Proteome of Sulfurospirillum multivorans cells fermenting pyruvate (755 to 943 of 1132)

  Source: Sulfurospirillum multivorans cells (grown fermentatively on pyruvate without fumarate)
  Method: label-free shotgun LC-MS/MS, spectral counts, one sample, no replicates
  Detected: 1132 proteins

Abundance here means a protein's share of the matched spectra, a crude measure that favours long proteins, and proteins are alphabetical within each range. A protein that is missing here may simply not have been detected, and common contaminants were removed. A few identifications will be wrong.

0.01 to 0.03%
{"Gene": "acsA", "Protein": "Acetyl-coenzyme A synthetase"}
{"Gene": "aroE", "Protein": "Shikimate dehydrogenase (NADP(+))"}
{"Gene": "aroK", "Protein": "Shikimate kinase"}
{"Gene": "bioD", "Protein": "ATP-dependent dethiobiotin synthetase BioD"}
{"Gene": "CFH80_03485", "Protein": "Flagellar motor switch protein FliM"}
{"Gene": "cheC", "Protein": "CheY-P phosphatase CheC"}
{"Gene": "coaX", "Protein": "Type III pantothenate kinase"}
{"Gene": "dapF", "Protein": "Diaminopimelate epimerase"}
{"Gene": "dapL", "Protein": "L,L-diaminopimelate aminotransferase"}
{"Gene": "dnaE", "Protein": "DNA polymerase III subunit alpha"}
{"Gene": "dxr", "Protein": "1-deoxy-D-xylulose 5-phosphate reductoisomerase"}
{"Gene": "engB", "Protein": "Probable GTP-binding protein EngB"}
{"Gene": "exoA", "Protein": "Exodeoxyribonuclease III"}
{"Gene": "fdhB2", "Protein": "Formate dehydrogenase, iron-sulfur subunit FdhB"}
{"Gene": "fleN", "Protein": "Flagellar synthesis regulator FleN"}
{"Gene": "flgL", "Protein": "Flagellar hook-associated protein FlgL"}
{"Gene": "flhA", "Protein": "Flagellar biosynthesis protein FlhA"}
{"Gene": "flhF", "Protein": "Flagellar biosynthesis protein FlhF"}
{"Gene": "fliH", "Protein": "Flagellar assembly protein FliH"}
{"Gene": "fliI", "Protein": "Flagellum-specific ATP synthase FliI"}
{"Gene": "glnD", "Protein": "Bifunctional uridylyltransferase/uridylyl-removing enzyme"}
{"Gene": "gmhA", "Protein": "Phosphoheptose isomerase"}
{"Gene": "gpo", "Protein": "Glutathione peroxidase"}
{"Gene": "gpsA", "Protein": "Glycerol-3-phosphate dehydrogenase"}
{"Gene": "hisB", "Protein": "Imidazoleglycerol-phosphate dehydratase"}
{"Gene": "hisH", "Protein": "Imidazole glycerol phosphate synthase subunit HisH"}
{"Gene": "htpX", "Protein": "Protease HtpX homolog"}
{"Gene": "hypB", "Protein": "NiFe hydrogenase nickel incorporation protein HypB"}
{"Gene": "hypE", "Protein": "NiFe hydrogenase metallocenter assembly protein HypE"}
{"Gene": "ilvH", "Protein": "Acetolactate synthase small subunit"}
{"Gene": "inhA", "Protein": "Isonitrile hydratase"}
{"Gene": "iorA", "Protein": "Indolepyruvate oxidoreductase subunit IorA"}
{"Gene": "ispA", "Protein": "Farnesyl diphosphate synthase"}
{"Gene": "ispDF", "Protein": "Bifunctional enzyme IspD/IspF"}
{"Gene": "kdsC", "Protein": "3-deoxy-D-manno-octulosonate 8-phosphate phosphatase KdsC"}
{"Gene": "lptE", "Protein": "Lipopolysaccharide-assembly protein LptE"}
{"Gene": "metF", "Protein": "Methylenetetrahydrofolate reductase"}
{"Gene": "mfd", "Protein": "Transcription-repair-coupling factor"}
{"Gene": "mmuM", "Protein": "S-methylmethionine:homocysteine methyltransferase"}
{"Gene": "mnmA", "Protein": "tRNA-specific 2-thiouridylase MnmA"}
{"Gene": "moaA", "Protein": "Cyclic pyranopterin monophosphate synthase MoaA"}
{"Gene": "moaC", "Protein": "Cyclic pyranopterin monophosphate synthase"}
{"Gene": "mobA", "Protein": "Probable molybdenum cofactor guanylyltransferase"}
{"Gene": "moeA", "Protein": "Molybdopterin molybdenumtransferase"}
{"Gene": "motA", "Protein": "Flagellar motor rotation protein MotA"}
{"Gene": "nadB", "Protein": "L-aspartate oxidase"}
{"Gene": "nifJ", "Protein": "Pyruvate:ferredoxin (Flavodoxin) oxidoreductase"}
{"Gene": "nudC", "Protein": "NAD(+) diphosphatase"}
{"Gene": "nuoCD", "Protein": "NADH-ubiquinone oxidoreductase chain C / NADH-ubiquinone oxidoreductase chain D"}
{"Gene": "pdxA", "Protein": "4-hydroxythreonine-4-phosphate dehydrogenase"}
{"Gene": "pepD", "Protein": "Cytosol nonspecific dipeptidase"}
{"Gene": "proC", "Protein": "Pyrroline-5-carboxylate reductase"}
{"Gene": "proW", "Protein": "L-proline glycine betaine ABC transport system permease protein ProW"}
{"Gene": "psd1", "Protein": "phosphatidylserine decarboxylase"}
{"Gene": "pyrE", "Protein": "Orotate phosphoribosyltransferase"}
{"Gene": "queC", "Protein": "7-cyano-7-deazaguanine synthase"}
{"Gene": "queF", "Protein": "NADPH-dependent 7-cyano-7-deazaguanine reductase"}
{"Gene": "radA", "Protein": "DNA repair protein RadA"}
{"Gene": "rbfA", "Protein": "Ribosome-binding factor A"}
{"Gene": "ribA1", "Protein": "GTP cyclohydrolase-2"}
{"Gene": "ribE", "Protein": "Riboflavin synthase"}
{"Gene": "rimO", "Protein": "Ribosomal protein uS12 methylthiotransferase RimO"}
{"Gene": "rplX", "Protein": "Large ribosomal subunit protein uL24"}
{"Gene": "rpmC", "Protein": "Large ribosomal subunit protein uL29"}
{"Gene": "rpsK", "Protein": "Small ribosomal subunit protein uS11"}
{"Gene": "rpsP", "Protein": "Small ribosomal subunit protein bS16"}
{"Gene": "rpsT", "Protein": "Small ribosomal subunit protein bS20"}
{"Gene": "rpsU", "Protein": "Small ribosomal subunit protein bS21"}
{"Gene": "rraA", "Protein": "4-hydroxy-4-methyl-2-oxoglutarate aldolase"}
{"Gene": "rsmH", "Protein": "Ribosomal RNA small subunit methyltransferase H"}
{"Gene": "secF", "Protein": "Protein-export membrane protein SecF"}
{"Gene": "secY", "Protein": "Protein translocase subunit SecY"}
{"Gene": "serB", "Protein": "Phosphoserine phosphatase"}
{"Gene": "SMUL_0006", "Protein": "HD superfamily hydrolase"}
{"Gene": "SMUL_0020", "Protein": "Lipoprotein"}
{"Gene": "SMUL_0030", "Protein": "Uncharacterized protein"}
{"Gene": "SMUL_0042", "Protein": "Integrase"}
{"Gene": "SMUL_0097", "Protein": "Methyl-accepting chemotaxis protein"}
{"Gene": "SMUL_0123", "Protein": "DUF218 domain-containing protein"}
{"Gene": "SMUL_0142", "Protein": "HTH domain-containing protein"}
{"Gene": "SMUL_0150", "Protein": "Cytochrome c domain-containing integral membrane protein"}
{"Gene": "SMUL_0170", "Protein": "Two-component response regulator"}
{"Gene": "SMUL_0183", "Protein": "Probable ABC transporter ATP-binding protein PEB1C"}
{"Gene": "SMUL_0192", "Protein": "Outer membrane protein"}
{"Gene": "SMUL_0200", "Protein": "Epsilonproteobacterial nuoF-like protein"}
{"Gene": "SMUL_0218", "Protein": "Methyl-accepting chemotaxis protein"}
{"Gene": "SMUL_0391", "Protein": "Flavinylation-associated cytochrome domain-containing protein"}
{"Gene": "SMUL_0443", "Protein": "Protease"}
{"Gene": "SMUL_0449", "Protein": "Diguanylate cyclase"}
{"Gene": "SMUL_0451", "Protein": "Uncharacterized protein"}
{"Gene": "SMUL_0505", "Protein": "Methyl-accepting chemotaxis protein"}
{"Gene": "SMUL_0522", "Protein": "Periplasmic protein"}
{"Gene": "SMUL_0589", "Protein": "Uncharacterized protein"}
{"Gene": "SMUL_0652", "Protein": "Competence/damage-inducible protein CinA family"}
{"Gene": "SMUL_0659", "Protein": "Nitrilase superfamily protein"}
{"Gene": "SMUL_0672", "Protein": "Chemotaxis phosphatase CheX-like domain-containing protein"}
{"Gene": "SMUL_0760", "Protein": "Tetratricopeptide repeat-like domain-containing protein"}
{"Gene": "SMUL_0768", "Protein": "Uncharacterized protein"}
{"Gene": "SMUL_0783", "Protein": "histidine kinase"}
{"Gene": "SMUL_0802", "Protein": "RND family protein"}
{"Gene": "SMUL_0855", "Protein": "N-acetylmuramoyl-L-alanine amidase"}
{"Gene": "SMUL_0883", "Protein": "Lipoprotein"}
{"Gene": "SMUL_0927", "Protein": "Uncharacterized protein"}
{"Gene": "SMUL_1011", "Protein": "ATP-grasp family protein"}
{"Gene": "SMUL_1057", "Protein": "Uncharacterized protein"}
{"Gene": "SMUL_1106", "Protein": "Divergent polysaccharide deacetylase family protein"}
{"Gene": "SMUL_1123", "Protein": "5-formyltetrahydrofolate cyclo-ligase"}
{"Gene": "SMUL_1145", "Protein": "Prophage antirepressor-like protein"}
{"Gene": "SMUL_1150", "Protein": "Uncharacterized protein"}
{"Gene": "SMUL_1205", "Protein": "Type-4 uracil-DNA glycosylase"}
{"Gene": "SMUL_1211", "Protein": "OmpR like DNA-binding response regulator"}
{"Gene": "SMUL_1282", "Protein": "Endoribonuclease L-PSP"}
{"Gene": "SMUL_1304", "Protein": "Oxidoreductase, glutamate synthase"}
{"Gene": "SMUL_1307", "Protein": "Soluble, cytoplasmic ECH-like hydrogenase large subunit CooH-like"}
{"Gene": "SMUL_1480", "Protein": "Hydrolase"}
{"Gene": "SMUL_1487", "Protein": "Uncharacterized protein"}
{"Gene": "SMUL_1490", "Protein": "Transformation system protein"}
{"Gene": "SMUL_1491", "Protein": "AAA ATPase"}
{"Gene": "SMUL_1606", "Protein": "Membrane protein"}
{"Gene": "SMUL_1633", "Protein": "Membrane-bound component of nickel/cobalt ECF transporter, NikN-like"}
{"Gene": "SMUL_1669", "Protein": "Nitrogenase iron-molybdenum cofactor biosynthesis protein, NifX-like"}
{"Gene": "SMUL_1672", "Protein": "Iron-sulfur cluster-binding/ATPase domain protein, MinD superfamily"}
{"Gene": "SMUL_1678", "Protein": "LarA-like N-terminal domain-containing protein"}
{"Gene": "SMUL_1693", "Protein": "MiaB family protein"}
{"Gene": "SMUL_1715", "Protein": "Methyl-accepting chemotaxis protein"}
{"Gene": "SMUL_1751", "Protein": "Thioredoxin-like fold domain-containing protein"}
{"Gene": "SMUL_1790", "Protein": "Uncharacterized protein"}
{"Gene": "SMUL_1845", "Protein": "Periplasmic protein"}
{"Gene": "SMUL_1916", "Protein": "Molybdopterin adenylyltransferase"}
{"Gene": "SMUL_1958", "Protein": "DNA replication regulator"}
{"Gene": "SMUL_1967", "Protein": "histidine kinase"}
{"Gene": "SMUL_2029", "Protein": "Peptidase"}
{"Gene": "SMUL_2035", "Protein": "Heavy metal transport/detoxification protein, chaperone"}
{"Gene": "SMUL_2121", "Protein": "DUF86 domain-containing protein"}
{"Gene": "SMUL_2148", "Protein": "Diguanylate cyclase"}
{"Gene": "SMUL_2154", "Protein": "Campylobacter invasion antigen D C-terminal domain-containing protein"}
{"Gene": "SMUL_2158", "Protein": "ATPase"}
{"Gene": "SMUL_2167", "Protein": "Sulfoxide reductase catalytic subunit YedY"}
{"Gene": "SMUL_2180", "Protein": "Phosphonate-binding periplasmic protein"}
{"Gene": "SMUL_2184", "Protein": "Uncharacterized protein"}
{"Gene": "SMUL_2216", "Protein": "Agmatine deiminase family protein"}
{"Gene": "SMUL_2221", "Protein": "ATPase domain-containing protein"}
{"Gene": "SMUL_2224", "Protein": "Molybdenum-pterin binding protein"}
{"Gene": "SMUL_2260", "Protein": "Sec translocon accessory complex subunit YajC"}
{"Gene": "SMUL_2267", "Protein": "Periplasmic thioredoxin"}
{"Gene": "SMUL_2279", "Protein": "YcfJ-like protein"}
{"Gene": "SMUL_2283", "Protein": "Aspartate aminotransferase family protein"}
{"Gene": "SMUL_2297", "Protein": "DUF3972 domain-containing protein"}
{"Gene": "SMUL_2340", "Protein": "Bifunctional protein Aas"}
{"Gene": "SMUL_2351", "Protein": "Outer membrane porin"}
{"Gene": "SMUL_2360", "Protein": "Nucleotide phosphoribosyltransferase"}
{"Gene": "SMUL_2373", "Protein": "EAL domain-containing regulatory protein"}
{"Gene": "SMUL_2416", "Protein": "Molybdenum ABC transporter, periplasmic molybdenum-binding protein ModA"}
{"Gene": "SMUL_2465", "Protein": "UDP-N-acetylglucosamine 4,6-dehydratase (Configuration-retaining)"}
{"Gene": "SMUL_2467", "Protein": "UDP-glucose 4-epimerase"}
{"Gene": "SMUL_2489", "Protein": "3'-5' exonuclease"}
{"Gene": "SMUL_2493", "Protein": "Polysaccharide polymerase"}
{"Gene": "SMUL_2501", "Protein": "Cytochrome c-like protein"}
{"Gene": "SMUL_2521", "Protein": "Ubiquinol-cytochrome c reductase iron-sulfur subunit"}
{"Gene": "SMUL_2522", "Protein": "Ubiquinol--cytochrome c reductase, cytochrome B subunit"}
{"Gene": "SMUL_2524", "Protein": "Periplasmic cytochrome c"}
{"Gene": "SMUL_2553", "Protein": "Thoeris protein ThsB TIR-like domain-containing protein"}
{"Gene": "SMUL_2557", "Protein": "HAD family hydrolase"}
{"Gene": "SMUL_2575", "Protein": "Periplasmic substrate-binding protein"}
{"Gene": "SMUL_2579", "Protein": "Uncharacterized protein"}
{"Gene": "SMUL_2606", "Protein": "NAD(P)H oxidoreductase YrkL-like"}
{"Gene": "SMUL_2634", "Protein": "Peptide uptake transporter (PepT) family, periplasmic peptide-binding protein"}
{"Gene": "SMUL_2676", "Protein": "NifU-like domain-containing protein"}
{"Gene": "SMUL_2706", "Protein": "Response regulator receiver domain protein"}
{"Gene": "SMUL_2745", "Protein": "Cytidylate kinase"}
{"Gene": "SMUL_2746", "Protein": "Uncharacterized protein"}
{"Gene": "SMUL_2748", "Protein": "P-type Zn(2+) transporter"}
{"Gene": "SMUL_2750", "Protein": "Uncharacterized protein"}
{"Gene": "SMUL_2806", "Protein": "Methyl-accepting chemotaxis sensory transducer"}
{"Gene": "SMUL_2808", "Protein": "NifX_NifB superfamily domain-containing protein"}
{"Gene": "SMUL_2905", "Protein": "Selenocysteine binding receptor"}
{"Gene": "SMUL_2915", "Protein": "DUF234 domain-containing protein"}
{"Gene": "SMUL_2939", "Protein": "Periplasmic protein"}
{"Gene": "SMUL_2977", "Protein": "Amidohydrolase"}
{"Gene": "SMUL_2989", "Protein": "DsrE/DsrF-like family protein"}
{"Gene": "SMUL_3136", "Protein": "Type IIs restriction endonuclease"}
{"Gene": "SMUL_3169", "Protein": "Abhydrolase"}
{"Gene": "SMUL_3183", "Protein": "Hydrolase (HAD superfamily)"}
{"Gene": "SMUL_3186", "Protein": "Acetyltransferase"}
{"Gene": "SMUL_3233", "Protein": "Dabb family protein"}
{"Gene": "SMUL_3235", "Protein": "Phosphatidylcholine 1-acylhydrolase"}
{"Gene": "surE", "Protein": "5'-nucleotidase SurE"}
{"Gene": "tatA", "Protein": "Sec-independent protein translocase protein TatA"}
{"Gene": "tpiA", "Protein": "Triosephosphate isomerase"}